Cavia porcellus TNNI1 – Uncharacterized protein

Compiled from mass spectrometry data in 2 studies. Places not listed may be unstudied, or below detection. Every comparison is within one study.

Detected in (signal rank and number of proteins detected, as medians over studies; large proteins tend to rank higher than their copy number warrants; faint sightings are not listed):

* sclera — #590 of 6100 (1 study)
* choroid — #3200 of 6700 (1 study)

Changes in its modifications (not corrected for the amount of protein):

* T276 phosphorylation (XP_013013506.1): left ventricle free wall of guinea pig hearts; aortic constriction plus isoproterenol heart failure vs sham control: 1.3-fold higher (n=4)